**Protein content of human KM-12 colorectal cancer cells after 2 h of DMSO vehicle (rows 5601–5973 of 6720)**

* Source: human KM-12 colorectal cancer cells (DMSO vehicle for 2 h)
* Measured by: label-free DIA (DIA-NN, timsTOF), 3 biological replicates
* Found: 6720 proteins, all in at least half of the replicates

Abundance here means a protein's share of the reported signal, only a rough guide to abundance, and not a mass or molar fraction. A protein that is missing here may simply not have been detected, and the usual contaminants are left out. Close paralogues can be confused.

5601. IGFBP3 (Insulin-like growth factor-binding protein 3); 14 ppm
5602. SIRT3 (NAD-dependent protein deacetylase sirtuin-3, mitochondrial); 14 ppm
5603. RSPRY1 (RING finger and SPRY domain-containing protein 1); 14 ppm
5604. TMC5 (Transmembrane channel-like protein 5); 14 ppm
5605. TOR1B (Torsin-1B); 14 ppm
5606. KLHL12 (Kelch-like protein 12); 14 ppm
5607. IRS2 (Insulin receptor substrate 2); 14 ppm
5608. SRGAP2 (SLIT-ROBO Rho GTPase-activating protein 2); 14 ppm
5609. TFPT (TCF3 fusion partner); 14 ppm
5610. CDS1 (Phosphatidate cytidylyltransferase 1); 14 ppm
5611. USP32 (Ubiquitin carboxyl-terminal hydrolase 32); 14 ppm
5612. MCUB (Calcium uniporter regulatory subunit MCUb, mitochondrial); 14 ppm
5613. VGLL4 (Transcription cofactor vestigial-like protein 4); 14 ppm
5614. PLEKHH3 (Pleckstrin homology domain-containing family H member 3); 14 ppm
5615. FYN (Tyrosine-protein kinase Fyn); 14 ppm
5616. AGO3 (Protein argonaute-3); 14 ppm
5617. MTFMT (Methionyl-tRNA formyltransferase, mitochondrial); 14 ppm
5618. ERF (ETS domain-containing transcription factor ERF); 14 ppm
5619. GTF3C6 (General transcription factor 3C polypeptide 6); 14 ppm
5620. CARD10 (Caspase recruitment domain-containing protein 10); 14 ppm
5621. TACC1 (Transforming acidic coiled-coil-containing protein 1); 14 ppm
5622. ASB3 (Ankyrin repeat and SOCS box protein 3); 14 ppm
5623. PAK6 (Serine/threonine-protein kinase PAK 6); 14 ppm
5624. DHRS3 (Short-chain dehydrogenase/reductase 3); 14 ppm
5625. EPC1 (Enhancer of polycomb homolog 1); 14 ppm
5626. PIKFYVE (1-phosphatidylinositol 3-phosphate 5-kinase); 14 ppm
5627. AP4B1 (AP-4 complex subunit beta-1); 14 ppm
5628. NDFIP2 (NEDD4 family-interacting protein 2); 14 ppm
5629. AKAP10 (A-kinase anchor protein 10, mitochondrial); 14 ppm
5630. VMA22 (Vacuolar ATPase assembly protein VMA22); 14 ppm
5631. CSPP1 (Centrosome and spindle pole-associated protein 1); 14 ppm
5632. COMMD3 (COMM domain-containing protein 3); 14 ppm
5633. MTFR1L (Mitochondrial fission regulator 1-like); 14 ppm
5634. VPS13B (Intermembrane lipid transfer protein VPS13B); 13 ppm
5635. ZNHIT2 (Zinc finger HIT domain-containing protein 2); 13 ppm
5636. ELP4 (Elongator complex protein 4); 13 ppm
5637. ETV3 (ETS translocation variant 3); 13 ppm
5638. KLHL7 (Kelch-like protein 7); 13 ppm
5639. DNAAF10 (Dynein axonemal assembly factor 10); 13 ppm
5640. SNAPC4 (snRNA-activating protein complex subunit 4); 13 ppm
5641. SAPCD2 (Suppressor APC domain-containing protein 2); 13 ppm
5642. WARS2 (Tryptophan--tRNA ligase, mitochondrial); 13 ppm
5643. ZNF460 (Zinc finger protein 460); 13 ppm
5644. SFMBT1 (Scm-like with four MBT domains protein 1); 13 ppm
5645. Q6ZSR9 (Uncharacterized protein FLJ45252); 13 ppm
5646. TMEM120B (Transmembrane protein 120B); 13 ppm
5647. MND1 (Meiotic nuclear division protein 1 homolog); 13 ppm
5648. ABCB6 (ATP-binding cassette sub-family B member 6); 13 ppm
5649. WDR7 (WD repeat-containing protein 7); 13 ppm
5650. DCLRE1A (DNA cross-link repair 1A protein); 13 ppm
5651. DOCK4 (Dedicator of cytokinesis protein 4); 13 ppm
5652. SFT2D3 (Vesicle transport protein SFT2C); 13 ppm
5653. ZBTB1 (Zinc finger and BTB domain-containing protein 1); 13 ppm
5654. KHNYN (Protein KHNYN); 13 ppm
5655. MTRF1 (Peptide chain release factor 1, mitochondrial); 13 ppm
5656. STEAP2 (Metalloreductase STEAP2); 13 ppm
5657. CCM2 (Cerebral cavernous malformations 2 protein); 13 ppm
5658. RDH14 (Retinol dehydrogenase 14); 13 ppm
5659. TMTC2 (Protein O-mannosyl-transferase TMTC2); 13 ppm
5660. FADD (FAS-associated death domain protein); 13 ppm
5661. PFN2 (Profilin-2); 13 ppm
5662. TRMU (Mitochondrial tRNA-specific 2-thiouridylase 1); 13 ppm
5663. KXD1 (KxDL motif-containing protein 1); 13 ppm
5664. KMT2E (Inactive histone-lysine N-methyltransferase 2E); 13 ppm
5665. CHSY1 (Chondroitin sulfate synthase 1); 13 ppm
5666. STEAP1 (STEAP1 protein); 13 ppm
5667. USP13 (Ubiquitin carboxyl-terminal hydrolase 13); 13 ppm
5668. IFT25 (Intraflagellar transport protein 25 homolog); 13 ppm
5669. RFFL (E3 ubiquitin-protein ligase rififylin); 13 ppm
5670. GPR107 (Protein GPR107); 13 ppm
5671. PCBD2 (Pterin-4-alpha-carbinolamine dehydratase 2); 13 ppm
5672. TBC1D17 (TBC1 domain family member 17); 13 ppm
5673. DCAKD (Dephospho-CoA kinase domain-containing protein); 13 ppm
5674. XPO6 (Exportin-6); 13 ppm
5675. GSE1 (Genetic suppressor element 1); 13 ppm
5676. STX18 (Syntaxin-18); 13 ppm
5677. FBXO3 (F-box only protein 3); 13 ppm
5678. EFCAB14 (EF-hand calcium-binding domain-containing protein 14); 13 ppm
5679. GPRC5C (G-protein coupled receptor family C group 5 member C); 13 ppm
5680. PTPRH (Receptor-type tyrosine-protein phosphatase H); 13 ppm
5681. DCP1B (mRNA-decapping enzyme 1B); 13 ppm
5682. ACOT2 (Acyl-coenzyme A thioesterase 2, mitochondrial); 13 ppm
5683. SPOP (Speckle-type POZ protein); 13 ppm
5684. SLC35B3 (Adenosine 3'-phospho 5'-phosphosulfate transporter 2); 13 ppm
5685. NMNAT3 (Nicotinamide/nicotinic acid mononucleotide adenylyltransferase 3); 13 ppm
5686. HYPK (Huntingtin-interacting protein K); 13 ppm
5687. TPRG1L (Tumor protein p63-regulated gene 1-like protein); 13 ppm
5688. GET1 (Guided entry of tail-anchored proteins factor 1); 13 ppm
5689. ARVCF (Splicing regulator ARVCF); 13 ppm
5690. TRUB2 (Pseudouridylate synthase TRUB2, mitochondrial); 13 ppm
5691. TMEM192 (Transmembrane protein 192); 13 ppm
5692. LDAH (Lipid droplet-associated hydrolase); 13 ppm
5693. SAMD4B (Protein Smaug homolog 2); 13 ppm
5694. PBXIP1 (Pre-B-cell leukemia transcription factor-interacting protein 1); 13 ppm
5695. ZBTB40 (Zinc finger and BTB domain-containing protein 40); 13 ppm
5696. CEP350 (Centrosome-associated protein 350); 13 ppm
5697. RAB23 (Ras-related protein Rab-23); 13 ppm
5698. ACAP2 (Arf-GAP with coiled-coil, ANK repeat and PH domain-containing protein 2); 13 ppm
5699. CIR1 (Corepressor interacting with RBPJ 1); 13 ppm
5700. ELP6 (Elongator complex protein 6); 13 ppm
5701. FBLIM1 (Filamin-binding LIM protein 1); 13 ppm
5702. LDAF1 (Lipid droplet assembly factor 1); 13 ppm
5703. CEP97 (Centrosomal protein of 97 kDa); 13 ppm
5704. CTSV (Cathepsin L2); 13 ppm
5705. GLT8D1 (Glycosyltransferase 8 domain-containing protein 1); 13 ppm
5706. TANC2 (Protein TANC2); 13 ppm
5707. RAD54L2 (Helicase ARIP4); 13 ppm
5708. DMXL1 (DmX-like protein 1); 13 ppm
5709. ZNF430 (Zinc finger protein 430); 13 ppm
5710. LPXN (Leupaxin); 13 ppm
5711. HPSE (Heparanase); 13 ppm
5712. GNPAT (Dihydroxyacetone phosphate acyltransferase); 13 ppm
5713. PFKFB3 (6-phosphofructo-2-kinase/fructose-2,6-bisphosphatase 3); 13 ppm
5714. PIGN (GPI ethanolamine phosphate transferase 1); 13 ppm
5715. DMAC2L (ATP synthase subunit s, mitochondrial); 13 ppm
5716. TIPIN (TIMELESS-interacting protein); 13 ppm
5717. DYRK1A (Dual specificity tyrosine-phosphorylation-regulated kinase 1A); 13 ppm
5718. FBXO5 (F-box only protein 5); 13 ppm
5719. RAD23A (UV excision repair protein RAD23 homolog A); 13 ppm, seen in 2 of 3
5720. SLC37A4 (Glucose-6-phosphate exchanger SLC37A4); 13 ppm
5721. CCDC50 (Coiled-coil domain-containing protein 50); 13 ppm
5722. TIMM9 (Mitochondrial import inner membrane translocase subunit Tim9); 13 ppm
5723. NR2F1 (COUP transcription factor 1); 13 ppm
5724. DHRS1 (Dehydrogenase/reductase SDR family member 1); 13 ppm
5725. TNPO2 (Transportin-2); 13 ppm
5726. RAB12 (Ras-related protein Rab-12); 13 ppm
5727. ZRSR2P1/ZRSR2 (U2 small nuclear ribonucleoprotein auxiliary factor 35 kDa subunit-related protein 1); 13 ppm
5728. TFDP1 (Transcription factor Dp-1); 13 ppm
5729. MBD1 (Methyl-CpG-binding domain protein 1); 13 ppm
5730. ZNF462 (Zinc finger protein 462); 13 ppm
5731. RUSF1 (RUS family member 1); 13 ppm
5732. POLM (DNA-directed DNA/RNA polymerase mu); 13 ppm
5733. PHKA2 (Phosphorylase b kinase regulatory subunit alpha, liver isoform); 13 ppm
5734. ABCA3 (Phospholipid-transporting ATPase ABCA3); 13 ppm
5735. CIZ1 (Cip1-interacting zinc finger protein); 13 ppm
5736. FAM193A (Protein FAM193A); 13 ppm
5737. KDF1 (Keratinocyte differentiation factor 1); 13 ppm
5738. MYORG (Myogenesis-regulating glycosidase); 13 ppm
5739. PRKCZ (Protein kinase C zeta type); 13 ppm
5740. EPHX2 (Bifunctional epoxide hydrolase 2); 13 ppm
5741. RNF41 (E3 ubiquitin-protein ligase NRDP1); 13 ppm
5742. ZBTB33 (Transcriptional regulator Kaiso); 13 ppm
5743. WEE1 (Wee1-like protein kinase); 13 ppm
5744. TNRC6A (Trinucleotide repeat-containing gene 6A protein); 13 ppm
5745. KMT5A (N-lysine methyltransferase KMT5A); 13 ppm
5746. TMLHE (Trimethyllysine dioxygenase, mitochondrial); 13 ppm
5747. CEP135 (Centrosomal protein of 135 kDa); 13 ppm
5748. NME7 (Nucleoside diphosphate kinase homolog 7); 13 ppm
5749. RAB24 (Ras-related protein Rab-24); 13 ppm
5750. PCNX3 (Pecanex-like protein 3); 13 ppm
5751. PPP2R3C (Serine/threonine-protein phosphatase 2A regulatory subunit B'' subunit gamma); 13 ppm, seen in 2 of 3
5752. ESCO1 (N-acetyltransferase ESCO1); 13 ppm
5753. RAB3IP (Rab-3A-interacting protein); 13 ppm
5754. QSER1 (Glutamine and serine-rich protein 1); 12 ppm
5755. EXOC6B (Exocyst complex component 6B); 12 ppm
5756. NEK3 (Serine/threonine-protein kinase Nek3); 12 ppm
5757. TMX4 (Thioredoxin-related transmembrane protein 4); 12 ppm
5758. USP40 (Ubiquitin carboxyl-terminal hydrolase 40); 12 ppm
5759. BICD2 (Protein bicaudal D homolog 2); 12 ppm
5760. PACS2 (Phosphofurin acidic cluster sorting protein 2); 12 ppm
5761. ZBED5 (Zinc finger BED domain-containing protein 5); 12 ppm
5762. GFER (FAD-linked sulfhydryl oxidase ALR); 12 ppm
5763. HOOK2 (Protein Hook homolog 2); 12 ppm
5764. NHEJ1 (Non-homologous end-joining factor 1); 12 ppm
5765. AP5B1 (AP-5 complex subunit beta-1); 12 ppm
5766. MSTO1 (Protein misato homolog 1); 12 ppm
5767. ZFYVE26 (Zinc finger FYVE domain-containing protein 26); 12 ppm
5768. PSMD10 (26S proteasome non-ATPase regulatory subunit 10); 12 ppm
5769. POLK (DNA polymerase kappa); 12 ppm
5770. GAN (Gigaxonin); 12 ppm
5771. SPC25 (Kinetochore protein Spc25); 12 ppm
5772. GPAT4 (Glycerol-3-phosphate acyltransferase 4); 12 ppm
5773. HIF1AN (Hypoxia-inducible factor 1-alpha inhibitor); 12 ppm
5774. ISCA2 (Iron-sulfur cluster assembly 2 homolog, mitochondrial); 12 ppm
5775. PAM (Peptidyl-glycine alpha-amidating monooxygenase); 12 ppm
5776. PRUNE2 (Protein prune homolog 2); 12 ppm
5777. GDE1 (Glycerophosphodiester phosphodiesterase 1); 12 ppm
5778. TTYH3 (Protein tweety homolog 3); 12 ppm
5779. MTF2 (Metal-response element-binding transcription factor 2); 12 ppm
5780. SUMO3 (Small ubiquitin-related modifier 3); 12 ppm
5781. ITGB5 (Integrin beta-5); 12 ppm
5782. EPB41L5 (Band 4.1-like protein 5); 12 ppm
5783. DGAT1 (Diacylglycerol O-acyltransferase 1); 12 ppm
5784. ACE (Angiotensin-converting enzyme); 12 ppm
5785. TCF3 (Transcription factor E2-alpha); 12 ppm
5786. PDPK1/PDPK2P (3-phosphoinositide-dependent protein kinase 1); 12 ppm
5787. PON2 (Serum paraoxonase/arylesterase 2); 12 ppm
5788. PIAS4 (E3 SUMO-protein ligase PIAS4); 12 ppm
5789. IRAK1 (Interleukin-1 receptor-associated kinase 1); 12 ppm
5790. CDR2 (Cerebellar degeneration-related protein 2); 12 ppm
5791. CENPL (Centromere protein L); 12 ppm
5792. HEATR6 (HEAT repeat-containing protein 6); 12 ppm
5793. UBAC1 (Ubiquitin-associated domain-containing protein 1); 12 ppm
5794. PRSS23 (Serine protease 23); 12 ppm
5795. RPUSD4 (Pseudouridylate synthase RPUSD4, mitochondrial); 12 ppm
5796. TREX1 (Three-prime repair exonuclease 1); 12 ppm
5797. AFAP1 (Actin filament-associated protein 1); 12 ppm
5798. CPNE2 (Copine-2); 12 ppm
5799. ZNF280C (Zinc finger protein 280C); 12 ppm
5800. ZNF277 (Zinc finger protein 277); 12 ppm
5801. MTHFR (Methylenetetrahydrofolate reductase (NADPH)); 12 ppm
5802. COQ6 (Ubiquinone biosynthesis monooxygenase COQ6, mitochondrial); 12 ppm
5803. COX11 (Cytochrome c oxidase assembly protein COX11, mitochondrial); 12 ppm
5804. CACUL1 (CDK2-associated and cullin domain-containing protein 1); 12 ppm
5805. SOS1 (Son of sevenless homolog 1); 12 ppm
5806. GMEB1 (Glucocorticoid modulatory element-binding protein 1); 12 ppm
5807. ARHGEF3 (Rho guanine nucleotide exchange factor 3); 12 ppm
5808. GNB1L (Guanine nucleotide-binding protein subunit beta-like protein 1); 12 ppm
5809. DGUOK (Deoxyguanosine kinase, mitochondrial); 12 ppm
5810. TUBGCP5 (Gamma-tubulin complex component 5); 12 ppm
5811. CEP41 (Centrosomal protein of 41 kDa); 12 ppm
5812. DDX11L8 (Putative ATP-dependent DNA helicase DDX11-like protein 8); 12 ppm
5813. OPLAH (5-oxoprolinase); 12 ppm
5814. SIPA1L2 (Signal-induced proliferation-associated 1-like protein 2); 12 ppm
5815. MPI (Mannose-6-phosphate isomerase); 12 ppm
5816. IFIT5 (Interferon-induced protein with tetratricopeptide repeats 5); 12 ppm
5817. RAD17 (Cell cycle checkpoint protein RAD17); 12 ppm
5818. KMT2B (Histone-lysine N-methyltransferase 2B); 12 ppm
5819. EXT1 (Exostosin-1); 12 ppm
5820. ATP11A (Phospholipid-transporting ATPase IH); 12 ppm
5821. MPC1 (Mitochondrial pyruvate carrier 1); 12 ppm
5822. GALNT6 (Polypeptide N-acetylgalactosaminyltransferase 6); 12 ppm
5823. NUDT1 (Oxidized purine nucleoside triphosphate hydrolase); 12 ppm
5824. ZNF516 (Zinc finger protein 516); 12 ppm
5825. SLC25A23 (Mitochondrial adenyl nucleotide antiporter SLC25A23); 12 ppm
5826. HYCC2 (Hyccin 2); 12 ppm
5827. ASF1A (Histone chaperone ASF1A); 12 ppm
5828. SPC24 (Kinetochore protein Spc24); 12 ppm
5829. TBC1D23 (TBC1 domain family member 23); 12 ppm
5830. NCOA2 (Nuclear receptor coactivator 2); 12 ppm
5831. CHEK1 (Serine/threonine-protein kinase Chk1); 12 ppm
5832. CHD6 (Chromodomain-helicase-DNA-binding protein 6); 12 ppm
5833. HABP4 (Intracellular hyaluronan-binding protein 4); 12 ppm
5834. B4GALT3 (Beta-1,4-galactosyltransferase 3); 12 ppm
5835. RTTN (Rotatin); 12 ppm
5836. LRP6 (Low-density lipoprotein receptor-related protein 6); 12 ppm
5837. REXO1 (RNA exonuclease 1 homolog); 12 ppm
5838. RCBTB1 (RCC1 and BTB domain-containing protein 1); 12 ppm
5839. TOP1MT (DNA topoisomerase I, mitochondrial); 12 ppm
5840. LRRC20 (Leucine-rich repeat-containing protein 20); 12 ppm
5841. PTPN9 (Tyrosine-protein phosphatase non-receptor type 9); 12 ppm
5842. DBF4 (Protein DBF4 homolog A); 12 ppm
5843. KDM5B (Lysine-specific demethylase 5B); 12 ppm
5844. TRAF6 (TNF receptor-associated factor 6); 12 ppm
5845. ITFG1 (T-cell immunomodulatory protein); 12 ppm
5846. RAMAC (RNA guanine-N7 methyltransferase activating subunit); 12 ppm
5847. ELF2 (ETS-related transcription factor Elf-2); 12 ppm
5848. DNPH1 (5-hydroxymethyl-dUMP N-hydrolase); 12 ppm
5849. MTMR6 (Phosphatidylinositol-3,5-bisphosphate 3-phosphatase MTMR6); 12 ppm
5850. G2E3 (G2/M phase-specific E3 ubiquitin-protein ligase); 12 ppm
5851. KBTBD4 (Kelch repeat and BTB domain-containing protein 4); 12 ppm
5852. PIBF1 (Progesterone-induced-blocking factor 1); 12 ppm
5853. RABGGTB (Geranylgeranyl transferase type-2 subunit beta); 12 ppm
5854. NIT1 (Deaminated glutathione amidase); 12 ppm
5855. SESN2 (Sestrin-2); 12 ppm
5856. IL1R2 (Interleukin-1 receptor type 2); 12 ppm
5857. ZHX3 (Zinc fingers and homeoboxes protein 3); 12 ppm
5858. MBLAC2 (Acyl-coenzyme A thioesterase MBLAC2); 12 ppm
5859. SELENOS (Selenoprotein S); 12 ppm
5860. WBP4 (WW domain-binding protein 4); 12 ppm
5861. IFT81 (Intraflagellar transport protein 81 homolog); 12 ppm
5862. KCNAB2 (Voltage-gated potassium channel subunit beta-2); 12 ppm
5863. KBTBD11 (Kelch repeat and BTB domain-containing protein 11); 12 ppm
5864. IFT122 (Intraflagellar transport protein 122 homolog); 12 ppm
5865. WDR35 (WD repeat-containing protein 35); 12 ppm
5866. REL (Proto-oncogene c-Rel); 12 ppm
5867. LIMD1 (LIM domain-containing protein 1); 12 ppm
5868. DDX59 (Probable ATP-dependent RNA helicase DDX59); 12 ppm
5869. SELENBP1 (Methanethiol oxidase); 12 ppm
5870. ZNF770 (Zinc finger protein 770); 12 ppm
5871. PFKFB4 (6-phosphofructo-2-kinase/fructose-2,6-bisphosphatase 4); 12 ppm
5872. PER2 (Period circadian protein homolog 2); 12 ppm
5873. ETFDH (Electron transfer flavoprotein-ubiquinone oxidoreductase, mitochondrial); 12 ppm
5874. PSMG3 (Proteasome assembly chaperone 3); 11 ppm
5875. MAD2L2 (Mitotic spindle assembly checkpoint protein MAD2B); 11 ppm
5876. MCTP2 (Multiple C2 and transmembrane domain-containing protein 2); 11 ppm
5877. UNK (RING finger protein unkempt homolog); 11 ppm
5878. SRGAP1 (SLIT-ROBO Rho GTPase-activating protein 1); 11 ppm
5879. STK25 (Serine/threonine-protein kinase 25); 11 ppm
5880. FUT4 (Alpha-(1,3)-fucosyltransferase 4); 11 ppm
5881. MAP3K7 (Mitogen-activated protein kinase kinase kinase 7); 11 ppm
5882. CIP2A (Protein CIP2A); 11 ppm
5883. RASEF (Ras and EF-hand domain-containing protein); 11 ppm
5884. USF2 (Upstream stimulatory factor 2); 11 ppm
5885. PCDHA12 (Protocadherin alpha-12); 11 ppm
5886. PI4KB (Phosphatidylinositol 4-kinase beta); 11 ppm
5887. OXNAD1 (Oxidoreductase NAD-binding domain-containing protein 1); 11 ppm
5888. PSD3 (PH and SEC7 domain-containing protein 3); 11 ppm
5889. HAUS3 (HAUS augmin-like complex subunit 3); 11 ppm
5890. ANAPC16 (Anaphase-promoting complex subunit 16); 11 ppm
5891. ARHGAP10 (Rho GTPase-activating protein 10); 11 ppm
5892. STK17B (Serine/threonine-protein kinase 17B); 11 ppm
5893. KANSL1 (KAT8 regulatory NSL complex subunit 1); 11 ppm
5894. KAT6A (Histone acetyltransferase KAT6A); 11 ppm
5895. SLC19A1 (Reduced folate transporter); 11 ppm
5896. GOSR2 (Golgi SNAP receptor complex member 2); 11 ppm
5897. SBNO2 (Protein strawberry notch homolog 2); 11 ppm
5898. PPOX (Protoporphyrinogen oxidase); 11 ppm
5899. PACS1 (Phosphofurin acidic cluster sorting protein 1); 11 ppm
5900. SYTL1 (Synaptotagmin-like protein 1); 11 ppm
5901. MOCS3 (Adenylyltransferase and sulfurtransferase MOCS3); 11 ppm
5902. EOGT (EGF domain-specific O-linked N-acetylglucosamine transferase); 11 ppm
5903. TTC5 (Tetratricopeptide repeat protein 5); 11 ppm
5904. IFT46 (Intraflagellar transport protein 46 homolog); 11 ppm
5905. IKBKG (NF-kappa-B essential modulator); 11 ppm
5906. ATOX1 (Copper transport protein ATOX1); 11 ppm
5907. ARHGAP39 (Rho GTPase-activating protein 39); 11 ppm
5908. NECTIN1 (Nectin-1); 11 ppm
5909. FRMD5 (FERM domain-containing protein 5); 11 ppm
5910. AFF1 (AF4/FMR2 family member 1); 11 ppm
5911. NOXO1 (NADPH oxidase organizer 1); 11 ppm
5912. UBL3 (Ubiquitin-like protein 3); 11 ppm
5913. PITX3/PITX2 (Pituitary homeobox 3); 11 ppm
5914. NEDD4 (E3 ubiquitin-protein ligase NEDD4); 11 ppm
5915. STX17 (Syntaxin-17); 11 ppm
5916. TMC4 (Voltage-gated chloride channel TMC4); 11 ppm
5917. IFNGR1 (Interferon gamma receptor 1); 11 ppm
5918. NARF (Nuclear prelamin A recognition factor); 11 ppm
5919. STAT2 (Signal transducer and activator of transcription 2); 11 ppm
5920. NGEF (Ephexin-1); 11 ppm
5921. P2RX4 (P2X purinoceptor 4); 11 ppm
5922. DAB2IP (Disabled homolog 2-interacting protein); 11 ppm
5923. RIPK1 (Receptor-interacting serine/threonine-protein kinase 1); 11 ppm
5924. NSUN3 (tRNA (cytosine(34)-C(5))-methyltransferase, mitochondrial); 11 ppm
5925. RNF10 (E3 ubiquitin-protein ligase RNF10); 11 ppm
5926. ATRN (Attractin); 11 ppm
5927. EZH1 (Histone-lysine N-methyltransferase EZH1); 11 ppm
5928. RNF31 (E3 ubiquitin-protein ligase RNF31); 11 ppm
5929. TENT2 (Poly(A) RNA polymerase GLD2); 11 ppm
5930. OSGEPL1 (tRNA N6-adenosine threonylcarbamoyltransferase, mitochondrial); 11 ppm
5931. FBRSL1 (Fibrosin-1-like protein); 11 ppm
5932. SLC5A1 (Sodium/glucose cotransporter 1); 11 ppm
5933. FUNDC2 (FUN14 domain-containing protein 2); 11 ppm
5934. EHBP1L1 (EH domain-binding protein 1-like protein 1); 11 ppm
5935. SDSL (Serine dehydratase-like); 11 ppm
5936. FUT3 (3-galactosyl-N-acetylglucosaminide 4-alpha-L-fucosyltransferase FUT3); 11 ppm
5937. SP110 (Sp110 nuclear body protein); 11 ppm
5938. ZNF330 (Zinc finger protein 330); 11 ppm
5939. TAF1A (TATA box-binding protein-associated factor RNA polymerase I subunit A); 11 ppm
5940. MCUR1 (Mitochondrial calcium uniporter regulator 1); 11 ppm
5941. PEX13 (Peroxisomal membrane protein PEX13); 11 ppm
5942. ZNF280D (Zinc finger protein 280D); 11 ppm
5943. USP4 (Ubiquitin carboxyl-terminal hydrolase 4); 11 ppm
5944. GATB (Glutamyl-tRNA(Gln) amidotransferase subunit B, mitochondrial); 11 ppm
5945. TRIM65 (E3 ubiquitin-protein ligase TRIM65); 11 ppm
5946. PXYLP1 (2-phosphoxylose phosphatase 1); 11 ppm
5947. ALOX5 (Polyunsaturated fatty acid 5-lipoxygenase); 11 ppm
5948. TECPR2 (Tectonin beta-propeller repeat-containing protein 2); 11 ppm
5949. PXMP4 (Peroxisomal membrane protein 4); 11 ppm
5950. TBCE (Tubulin-specific chaperone E); 11 ppm
5951. PSMG4 (Proteasome assembly chaperone 4); 11 ppm
5952. LMBRD2 (G-protein coupled receptor-associated protein LMBRD2); 11 ppm
5953. EXO1 (Exonuclease 1); 11 ppm
5954. ME3 (NADP-dependent malic enzyme, mitochondrial); 11 ppm
5955. TRAF3IP1 (TRAF3-interacting protein 1); 11 ppm
5956. FMC1 (Protein FMC1 homolog); 11 ppm
5957. MAP2K4 (Dual specificity mitogen-activated protein kinase kinase 4); 11 ppm
5958. MAPK13 (Mitogen-activated protein kinase 13); 11 ppm
5959. FHIP2A (FHF complex subunit HOOK interacting protein 2A); 11 ppm
5960. SECTM1 (Secreted and transmembrane protein 1); 11 ppm, seen in 2 of 3
5961. TNK1 (Non-receptor tyrosine-protein kinase TNK1); 11 ppm
5962. ARPP19 (cAMP-regulated phosphoprotein 19); 11 ppm
5963. SP140L (Nuclear body protein SP140-like protein); 11 ppm
5964. RNASEH1 (Ribonuclease H1); 11 ppm
5965. SYNJ1 (Synaptojanin-1); 11 ppm
5966. RAPH1 (Ras-associated and pleckstrin homology domains-containing protein 1); 11 ppm
5967. SKA1 (SKA complex subunit 1); 11 ppm
5968. RFX5 (DNA-binding protein RFX5); 11 ppm
5969. ZNF609 (Zinc finger protein 609); 11 ppm
5970. RHBDF2 (Inactive rhomboid protein 2); 11 ppm
5971. GGA2 (ADP-ribosylation factor-binding protein GGA2); 11 ppm
5972. COX7C (Cytochrome c oxidase subunit 7C, mitochondrial); 11 ppm
5973. THEM4 (Acyl-coenzyme A thioesterase THEM4); 11 ppm